== Os07g0577600 – Chlorophyll a-b binding protein, chloroplastic, Oryza sativa ==

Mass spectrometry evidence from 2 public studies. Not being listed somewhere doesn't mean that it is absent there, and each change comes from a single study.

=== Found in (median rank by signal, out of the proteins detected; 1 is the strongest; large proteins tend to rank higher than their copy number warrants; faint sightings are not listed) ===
- leaf (Oryza sativa with Schizotetranychus oryzae)	rank 93 of 510 (1 study)
- shoot (Oryza sativa with Rhizoctonia solani)	rank 1400 of 4300 (1 study)
- shoot	rank 1500 of 4300 (1 study)

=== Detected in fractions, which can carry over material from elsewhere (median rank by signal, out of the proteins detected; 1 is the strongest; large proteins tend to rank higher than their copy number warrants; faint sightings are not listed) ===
- shoot, extracellular vesicles (Oryza sativa with Rhizoctonia solani)	rank 230 of 3300 (1 study)
- shoot, extracellular vesicles	rank 390 of 3900 (1 study)

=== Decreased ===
- Schizotetranychus oryzae infestation vs control, in leaves of greenhouse-grown Oryza sativa cv. Nipponbare plants: 1.9-fold (n=3)